Title: Homo sapiens CCZ1, Vacuolar fusion protein CCZ1 homolog

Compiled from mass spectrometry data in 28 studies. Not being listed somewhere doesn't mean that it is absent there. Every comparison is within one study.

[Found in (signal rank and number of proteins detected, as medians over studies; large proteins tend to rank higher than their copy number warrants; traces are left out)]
- NALM-6 cells  rank 2000 of 8100 (1 study)
- OCI-AML2 cells  rank 1800 of 4400 (1 study)
- MRC-5 cells (Homo sapiens with Simian adenovirus Y25 with Severe acute respiratory syndrome coronavirus 2)  rank 2100 of 5900 (1 study)
- MRC-5 cells  rank 2200 of 5900 (1 study)
- Hs 578T cells  rank 2200 of 5500 (1 study)
- A549 cells (Homo sapiens with Simian adenovirus Y25 with Severe acute respiratory syndrome coronavirus 2)  rank 2500 of 6400 (1 study)
- Hep3B2.1-7 cells  rank 2700 of 6600 (1 study)
- iPSC-derived microglia  rank 2700 of 6500 (1 study)
- neurons  rank 2600 of 5800 (1 study)
- double-positive cells  rank 2600 of 5800 (1 study)
- Kasumi-1 cells  rank 2300 of 4500 (1 study)
- telencephalic organoids  rank 2700 of 5900 (1 study)
- HCCLM3 cells  rank 2800 of 5800 (1 study)
- HCT116 cells  rank 3400 of 7500 (2 studies, 3100 to 3700)
- gingival fibroblasts (Homo sapiens with Human alphaherpesvirus 1)  rank 2800 of 5200 (1 study)
- glioma stem cells  rank 2400 of 3600 (1 study)
- neural progenitor cells  rank 3100 of 5700 (1 study)
- SNU-423 cells  rank 3400 of 6600 (1 study)
- BT-474 cells  rank 2900 of 4800 (1 study)
- K029A cells  rank 3500 of 6300 (1 study)
- T47D cells  rank 3200 of 4800 (1 study)
- MIA PaCa-2 cells  rank 3300 of 4900 (1 study)
- HPNE cells  rank 3300 of 4900 (1 study)
- lung  rank 3300 of 4700 (1 study)
- colon  rank 3300 of 4800 (1 study)
- BT-549 cells  rank 3800 of 6100 (2 studies, 2800 to 4800)
- MOLT-4 cells  rank 3400 of 5000 (1 study)
- SH-SY5Y cells  rank 4500 of 7500 (1 study)
- HEK293T cells  rank 4600 of 7600 (1 study)
- medulloblastoma  rank 4800 of 7200 (1 study)
- BE(2)-C cells  rank 4900 of 7400 (1 study)

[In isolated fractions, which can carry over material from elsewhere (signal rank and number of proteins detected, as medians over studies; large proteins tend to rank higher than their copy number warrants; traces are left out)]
- HEK293T cells, lysosomes  rank 160 of 2700 (1 study)
- K562 cells, lysosomes  rank 360 of 3700 (1 study)
- K562 cells, lysosomal insoluble fraction  rank 890 of 3600 (1 study)

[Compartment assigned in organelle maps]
- endoplasmic reticulum (UniProt gives lysosome)  MRC-5 cells, fibroblasts

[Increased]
- lysosomes isolated by Lyso-IP from human K562 CRISPRi cells (total lysosomal extract) | MYLIP knockdown vs non-targeting control | 1.4x (n=3)
- human PaTu-8902 pancreatic cancer cells | 5 uM brequinar (7 days) vs DMSO | 1.4x (n=3)

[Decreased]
- lysosomes purified from human HEK293T cells | LYSET knockout vs wild type | 2.4x (n=3)
- human Ff-I01 iPSCs differentiated into hepatocyte-like cells in 2D culture | day 11 of differentiation vs day 0 iPSCs | 1.4x (n=3)
- human Ff-I01 iPSCs differentiated into hepatocyte-like cells in 2D culture | day 13 of differentiation vs day 0 iPSCs | 1.3x (n=3)
- lysosomes isolated by Lyso-IP from human K562 CRISPRi cells (total lysosomal extract) | ATP6V1E1 knockdown vs non-targeting control | 1.5x (n=3)

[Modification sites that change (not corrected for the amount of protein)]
- S266 phosphorylation (P86791): human Jurkat T cells | activation for 6 h vs unstimulated | 1.8x lower (n=3)
- S368 phosphorylation (P86791): human SW-480 colorectal adenocarcinoma cells | LB-100 (4 µM, 12 h) vs untreated | 2.1x higher (n=4)